mrps15 – Small ribosomal subunit protein uS15m, Danio rerio [Q6DGL8]

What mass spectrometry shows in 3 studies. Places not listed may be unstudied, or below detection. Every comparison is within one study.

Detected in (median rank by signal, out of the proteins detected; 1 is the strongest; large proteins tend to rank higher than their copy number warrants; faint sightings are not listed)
embryo — #3100 of 7700 (1 study)
larval trunk — #3100 of 5700 (1 study)
ventricle — #3100 of 5000 (1 study)